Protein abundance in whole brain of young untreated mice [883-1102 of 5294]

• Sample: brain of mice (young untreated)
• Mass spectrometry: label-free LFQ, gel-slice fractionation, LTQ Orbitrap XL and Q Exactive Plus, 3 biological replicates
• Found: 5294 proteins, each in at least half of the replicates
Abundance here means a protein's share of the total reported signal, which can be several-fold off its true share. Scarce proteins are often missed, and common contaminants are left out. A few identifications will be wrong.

Rank	Gene	Protein id	Name	Amount (%)
883	Adam22	Q9R1V6	Disintegrin and metalloproteinase domain-containing protein 22	0.013
884	Nap1l4	Q78ZA7	Nucleosome assembly protein 1-like 4	0.013
885	Hectd4	E9Q2E4	HECT domain E3 ubiquitin protein ligase 4	0.013
886	Cdc42bpb	Q7TT50	Serine/threonine-protein kinase MRCK beta	0.013
887	Mal2	Q8BI08	Protein MAL2	0.013
888	Ppp1r21	Q3TDD9	Protein phosphatase 1 regulatory subunit 21	0.013
889	Map2k4	P47809	Dual specificity mitogen-activated protein kinase kinase 4	0.013
890	Coro1b	Q9WUM3	Coronin-1B	0.013
891	Gsn	P13020	Gelsolin	0.013
892	Cdc42	P60766	Cell division control protein 42 homolog	0.013
893	Lasp1	Q61792	LIM and SH3 domain protein 1	0.013
894	Ensa	P60840	Alpha-endosulfine	0.012
895	Kars1	Q99MN1	Lysine--tRNA ligase	0.012
896	Gnai1	B2RSH2	Guanine nucleotide-binding protein G(i) subunit alpha-1	0.012
897	Pdia4	P08003	Protein disulfide-isomerase A4	0.012
898	Slc44a1	Q6X893	Choline transporter-like protein 1	0.012
899	Tars1	Q9D0R2	Threonine--tRNA ligase 1, cytoplasmic	0.012
900	Ide	Q9JHR7	Insulin-degrading enzyme	0.012
901	Nt5c	Q9JM14	5'(3')-deoxyribonucleotidase, cytosolic type	0.012
902	Flna	Q8BTM8	Filamin-A	0.012
903	Ddx39b/Ddx39a	Q9Z1N5	Spliceosome RNA helicase Ddx39b	0.012
904	Cep170b	Q80U49	Centrosomal protein of 170 kDa protein B	0.012
905	Cnot1	Q6ZQ08	CCR4-NOT transcription complex subunit 1	0.012
906	Prkca	P20444	Protein kinase C alpha type	0.012
907	Blmh	Q8R016	Bleomycin hydrolase	0.012
908	Rab18	P35293	Ras-related protein Rab-18	0.012
909	Cep170	Q6A065	Centrosomal protein of 170 kDa	0.012
910	Cars1	Q9ER72	Cysteine--tRNA ligase, cytoplasmic	0.012
911	Oat	P29758	Ornithine aminotransferase, mitochondrial	0.012
912	Arfgef3	Q3UGY8	Brefeldin A-inhibited guanine nucleotide-exchange protein 3	0.012
913	Farsb	Q9WUA2	Phenylalanine--tRNA ligase beta subunit	0.012
914	Plxna1	P70206	Plexin-A1	0.012
915	Robo2	Q7TPD3	Roundabout homolog 2	0.012
916	Crk	Q64010	Adapter molecule crk	0.012
917	Rars1	Q9D0I9	Arginine--tRNA ligase, cytoplasmic	0.012
918	Myl6	Q60605	Myosin light polypeptide 6	0.012
919	Kiaa0513	Q8R0A7	Uncharacterized protein KIAA0513	0.012
920	Ctbp1	O88712	C-terminal-binding protein 1	0.012
921	Lingo1	Q9D1T0	Leucine-rich repeat and immunoglobulin-like domain-containing nogo receptor-interacting protein 1	0.012
922	Trap1	Q9CQN1	Heat shock protein 75 kDa, mitochondrial	0.012
923	Lancl2	Q9JJK2	LanC-like protein 2	0.012
924	Tpr	F6ZDS4	Nucleoprotein TPR	0.012
925	Txn	P10639	Thioredoxin	0.012
926	Rabep1	O35551	Rab GTPase-binding effector protein 1	0.012
927	Add3	Q9QYB5	Gamma-adducin	0.012
928	Eif3c	Q8R1B4	Eukaryotic translation initiation factor 3 subunit C	0.012
929	Tmsb4x	P20065	Thymosin beta-4	0.012
930	Plcl2	Q8K394	Inactive phospholipase C-like protein 2	0.012
931	Rps2	P25444	Small ribosomal subunit protein uS5	0.012
932	Cops2	P61202	COP9 signalosome complex subunit 2	0.012
933	Adcy5	P84309	Adenylate cyclase type 5	0.012
934	Plpbp	Q9Z2Y8	Pyridoxal phosphate homeostasis protein	0.012
935	Ank1	Q02357	Ankyrin-1	0.012
936	Usp14	Q9JMA1	Ubiquitin carboxyl-terminal hydrolase 14	0.012
937	Gnl1	P36916	Guanine nucleotide-binding protein-like 1	0.012
938	Acsl1	P41216	Long-chain-fatty-acid--CoA ligase 1	0.012
939	Csde1	Q91W50	Cold shock domain-containing protein E1	0.012
940	Rpl10a	P53026	Large ribosomal subunit protein uL1	0.012
941	Cntn2	Q61330	Contactin-2	0.012
942	Cul2	Q9D4H8	Cullin-2	0.012
943	Ndufa10	Q99LC3	NADH dehydrogenase [ubiquinone] 1 alpha subcomplex subunit 10, mitochondrial	0.012
944	Rabgap1	A2AWA9	Rab GTPase-activating protein 1	0.012
945	Rps7	P62082	Small ribosomal subunit protein eS7	0.012
946	Actn4	P57780	Alpha-actinin-4	0.012
947	Pcbp1	P60335	Poly(rC)-binding protein 1	0.012
948	Cops3	O88543	COP9 signalosome complex subunit 3	0.012
949	Dusp28	Q8BTR5	Dual specificity phosphatase 28	0.012
950	Cd47	Q61735	Leukocyte surface antigen CD47	0.012
951	Capns1	O88456	Calpain small subunit 1	0.012
952	Csnk2a1	Q60737	Casein kinase II subunit alpha	0.012
953	Kgd4	Q9CQX8	Alpha-ketoglutarate dehydrogenase component 4	0.012
954	Vps53	Q8CCB4	Vacuolar protein sorting-associated protein 53 homolog	0.012
955	Psmb7	P70195	Proteasome subunit beta type-7	0.011
956	Vwa8	Q8CC88	von Willebrand factor A domain-containing protein 8	0.011
957	Vcan	Q62059	Versican core protein	0.011
958	Tom1l2	Q5SRX1	TOM1-like protein 2	0.011
959	Mark3	Q03141	MAP/microtubule affinity-regulating kinase 3	0.011
960	Pitpnm2	Q6ZPQ6	Membrane-associated phosphatidylinositol transfer protein 2	0.011
961	Ndrg4	Q8BTG7	Protein NDRG4	0.011
962	Ecpas	Q6PDI5	Proteasome adapter and scaffold protein ECM29	0.011
963	Scp2	P32020	Sterol carrier protein 2	0.011
964	Rtcb	Q99LF4	RNA-splicing ligase RtcB homolog	0.011
965	Pgd	Q9DCD0	6-phosphogluconate dehydrogenase, decarboxylating	0.011
966	Txnl1	Q8CDN6	Thioredoxin-like protein 1	0.011
967	Ppid	Q9CR16	Peptidyl-prolyl cis-trans isomerase D	0.011
968	Brk1	Q91VR8	Protein BRICK1	0.011
969	Dock3	Q8CIQ7	Dedicator of cytokinesis protein 3	0.011
970	Arl3	Q9WUL7	ADP-ribosylation factor-like protein 3	0.011
971	Ube2m	P61082	NEDD8-conjugating enzyme Ubc12	0.011
972	Ykt6	Q9CQW1	Synaptobrevin homolog YKT6	0.011
973	Septin2	P42208	Septin-2	0.011
974	Rps8	P62242	Small ribosomal subunit protein eS8	0.011
975	Dip2b	Q3UH60	Disco-interacting protein 2 homolog B	0.011
976	Kcnab2	P62482	Voltage-gated potassium channel subunit beta-2	0.011
977	Adgrl1	Q80TR1	Adhesion G protein-coupled receptor L1	0.011
978	Fabp7	P51880	Fatty acid-binding protein, brain	0.011
979	Lancl1	O89112	Glutathione S-transferase LANCL1	0.011
980	Rpl7a	P12970	Large ribosomal subunit protein eL8	0.011
981	Lsamp	Q8BLK3	Limbic system-associated membrane protein	0.011
982	Rpl11	Q9CXW4	Large ribosomal subunit protein uL5	0.011
983	Pfdn2	O70591	Prefoldin subunit 2	0.011
984	Ube2d3	P61079	Ubiquitin-conjugating enzyme E2 D3	0.011
985	Adh5	P28474	Alcohol dehydrogenase class-3	0.011
986	Pitpnm1	O35954	Membrane-associated phosphatidylinositol transfer protein 1	0.011
987	Hadh	Q61425	Hydroxyacyl-coenzyme A dehydrogenase, mitochondrial	0.011
988	Ndrg3	Q9QYF9	Protein NDRG3	0.011
989	Rps15a	P62245	Small ribosomal subunit protein uS8	0.011
990	Eif4b	Q8BGD9	Eukaryotic translation initiation factor 4B	0.011
991	Isoc2a	P85094	Isochorismatase domain-containing protein 2A	0.011
992	Acp1	Q9D358	Low molecular weight phosphotyrosine protein phosphatase	0.011
993	Gnaz	O70443	Guanine nucleotide-binding protein G(z) subunit alpha	0.011
994	Rab5c	P35278	Ras-related protein Rab-5C	0.011
995	Srgap2	Q91Z67	SLIT-ROBO Rho GTPase-activating protein 2	0.011
996	Sec23a	Q01405	Protein transport protein Sec23A	0.011
997	Rps14	P62264	Small ribosomal subunit protein uS11	0.011
998	Grk2	Q99MK8	Beta-adrenergic receptor kinase 1	0.011
999	Cspg5	Q71M36	Chondroitin sulfate proteoglycan 5	0.011
1000	Cab39	Q06138	Calcium-binding protein 39	0.011
1001	Prxl2b	Q9DB60	Prostamide/prostaglandin F synthase	0.011
1002	Rps17	P63276	Small ribosomal subunit protein eS17	0.011
1003	Stxbp5l	Q5DQR4	Syntaxin-binding protein 5-like	0.011
1004	Rap1gap2	Q5SVL6	Rap1 GTPase-activating protein 2	0.011
1005	Cstb	Q62426	Cystatin-B	0.011
1006	Psma4	Q9R1P0	Proteasome subunit alpha type-4	0.011
1007	Gpx1	P11352	Glutathione peroxidase 1	0.011
1008	Rps3a	P97351	Small ribosomal subunit protein eS1	0.011
1009	Psmc4	P54775	26S proteasome regulatory subunit 6B	0.011
1010	Vps26b	Q8C0E2	Vacuolar protein sorting-associated protein 26B	0.01
1011	Adap1	E9PY16	ArfGAP with dual PH domains 1	0.01
1012	Syt2	P46097	Synaptotagmin-2	0.01
1013	Ndufc2	Q9CQ54	NADH dehydrogenase [ubiquinone] 1 subunit C2	0.01
1014	Farsa	Q8C0C7	Phenylalanine--tRNA ligase alpha subunit	0.01
1015	Nckipsd	Q9ESJ4	NCK-interacting protein with SH3 domain	0.01
1016	Map7d1	A2AJI0	MAP7 domain-containing protein 1	0.01
1017	Arhgap35	Q91YM2	Rho GTPase-activating protein 35	0.01
1018	Ppm1a	P49443	Protein phosphatase 1A	0.01
1019	Eef1b	O70251	Elongation factor 1-beta	0.01
1020	Pck2	Q8BH04	Phosphoenolpyruvate carboxykinase [GTP], mitochondrial	0.01
1021	Rpl3	P27659	Large ribosomal subunit protein uL3	0.01
1022	Prrt2	E9PUL5	Proline-rich transmembrane protein 2	0.01
1023	Psmc3	O88685	26S proteasome regulatory subunit 6A	0.01
1024	Pitrm1	Q8K411	Presequence protease, mitochondrial	0.01
1025	Ppp1cb	P62141	Serine/threonine-protein phosphatase PP1-beta catalytic subunit	0.01
1026	Fkbp2	P45878	Peptidyl-prolyl cis-trans isomerase FKBP2	0.01
1027	Syne1	Q6ZWR6	Nesprin-1	0.01
1028	Naxd	Q9CZ42	ATP-dependent (S)-NAD(P)H-hydrate dehydratase	0.01
1029	Capn2	O08529	Calpain-2 catalytic subunit	0.01
1030	Cbr3	Q8K354	Carbonyl reductase [NADPH] 3	0.01
1031	Pdia6	Q922R8	Protein disulfide-isomerase A6	0.01
1032	Gsk3b	Q9WV60	Glycogen synthase kinase-3 beta	0.01
1033	Asah1	Q9WV54	Acid ceramidase	0.01
1034	Copg1	Q9QZE5	Coatomer subunit gamma-1	0.01
1035	Acad9	Q8JZN5	Complex I assembly factor ACAD9, mitochondrial	0.01
1036	Cops8	Q8VBV7	COP9 signalosome complex subunit 8	0.01
1037	Pspc1	Q8R326	Paraspeckle component 1	0.01
1038	Necap1	Q9CR95	Adaptin ear-binding coat-associated protein 1	0.01
1039	Psmc5	P62196	26S proteasome regulatory subunit 8	0.01
1040	Rps12	P63323	Small ribosomal subunit protein eS12	0.01
1041	Cox7a2	P48771	Cytochrome c oxidase subunit 7A2, mitochondrial	0.01
1042	Eif4g2	Q62448	Eukaryotic translation initiation factor 4 gamma 2	0.01
1043	Gapvd1	Q6PAR5	GTPase-activating protein and VPS9 domain-containing protein 1	0.01
1044	Rplp0	P14869	Large ribosomal subunit protein uL10	0.01
1045	Rpl31	P62900	Large ribosomal subunit protein eL31	0.01
1046	Camk2g	Q923T9	Calcium/calmodulin-dependent protein kinase type II subunit gamma	0.01
1047	Hnrnpm	Q9D0E1	Heterogeneous nuclear ribonucleoprotein M	0.01
1048	Flot2	Q60634	Flotillin-2	0.0099
1049	Ppa2	Q91VM9	Inorganic pyrophosphatase 2, mitochondrial	0.0099
1050	Ehd1	Q9WVK4	EH domain-containing protein 1	0.0099
1051	Nrxn3	Q6P9K9	Neurexin-3	0.0099
1052	Mtch2	Q791V5	Mitochondrial carrier homolog 2	0.0099
1053	Atp6v1g1	Q9CR51	V-type proton ATPase subunit G 1	0.0099
1054	Psmd5	Q8BJY1	26S proteasome non-ATPase regulatory subunit 5	0.0098
1055	Pdhx	Q8BKZ9	Pyruvate dehydrogenase protein X component, mitochondrial	0.0098
1056	Naa15	Q80UM3	N-alpha-acetyltransferase 15, NatA auxiliary subunit	0.0098
1057	Ppm1e	Q80TL0	Protein phosphatase 1E	0.0098
1058	Kbtbd11	Q8BNW9	Kelch repeat and BTB domain-containing protein 11	0.0098
1059	Cul1	Q9WTX6	Cullin-1	0.0097
1060	Trappc3	O55013	Trafficking protein particle complex subunit 3	0.0097
1061	Adnp	Q9Z103	Activity-dependent neuroprotector homeobox protein	0.0097
1062	Prep	Q9QUR6	Prolyl endopeptidase	0.0097
1063	Smc3	Q9CW03	Structural maintenance of chromosomes protein 3	0.0097
1064	Mat2a	Q3THS6	S-adenosylmethionine synthase isoform type-2	0.0097
1065	Agap3	Q8VHH5	Arf-GAP with GTPase, ANK repeat and PH domain-containing protein 3	0.0097
1066	Ak5	Q920P5	Adenylate kinase isoenzyme 5	0.0096
1067	Lamc1	P02468	Laminin subunit gamma-1	0.0096
1068	Dpp3	Q99KK7	Dipeptidyl peptidase 3	0.0096
1069	Grb2	Q60631	Growth factor receptor-bound protein 2	0.0096
1070	Psap	Q61207	Prosaposin	0.0096
1071	Cops7a	Q9CZ04	COP9 signalosome complex subunit 7a	0.0096
1072	Psmd6	Q99JI4	26S proteasome non-ATPase regulatory subunit 6	0.0096
1073	Pycr3	Q9DCC4	Pyrroline-5-carboxylate reductase 3	0.0096
1074	Ppp2r5e	Q61151	Serine/threonine-protein phosphatase 2A 56 kDa regulatory subunit epsilon isoform	0.0096
1075	Pfdn5	Q9WU28	Prefoldin subunit 5	0.0096
1076	Rpl23a	P62751	Large ribosomal subunit protein uL23	0.0095
1077	Exoc4	O35382	Exocyst complex component 4	0.0095
1078	Vps52	Q8C754	Vacuolar protein sorting-associated protein 52 homolog	0.0095
1079	Txnrd1	Q9JMH6	Thioredoxin reductase 1, cytoplasmic	0.0095
1080	Serpina3k	P07759	Serine protease inhibitor A3K	0.0095
1081	Armc6	Q8BNU0	Armadillo repeat-containing protein 6	0.0095
1082	Bcat1	P24288	Branched-chain-amino-acid aminotransferase, cytosolic	0.0095
1083	Ktn1	Q61595	Kinectin	0.0095
1084	Rpl27	P61358	Large ribosomal subunit protein eL27	0.0095
1085	Cpe	Q00493	Carboxypeptidase E	0.0094
1086	Pcbp2	Q61990	Poly(rC)-binding protein 2	0.0094
1087	Ptprs	B0V2N1	Receptor-type tyrosine-protein phosphatase S	0.0094
1088	Pak2	Q8CIN4	Serine/threonine-protein kinase PAK 2	0.0094
1089	Eif2s1	Q6ZWX6	Eukaryotic translation initiation factor 2 subunit 1	0.0094
1090	Erp44	Q9D1Q6	Endoplasmic reticulum resident protein 44	0.0093
1091	Btbd8	D3YUB6	BTB/POZ domain-containing protein 8	0.0093
1092	Brsk1	Q5RJI5	Serine/threonine-protein kinase BRSK1	0.0093
1093	Pld3	O35405	5'-3' exonuclease PLD3	0.0093
1094	Tmem65	Q4VAE3	Transmembrane protein 65	0.0093
1095	Exoc2	Q9D4H1	Exocyst complex component 2	0.0093
1096	Nos1	Q9Z0J4	Nitric oxide synthase 1	0.0093
1097	Sec24c	G3X972	SEC24 homolog C, COPII coat complex component	0.0093
1098	Rap2b	P61226	Ras-related protein Rap-2b	0.0093
1099	Vps13a	Q5H8C4	Intermembrane lipid transfer protein VPS13A	0.0092
1100	Wdr37	Q8CBE3	WD repeat-containing protein 37	0.0092
1101	Prpsap2	Q8R574	Phosphoribosyl pyrophosphate synthase-associated protein 2	0.0092
1102	Smap1	Q91VZ6	Stromal membrane-associated protein 1	0.0092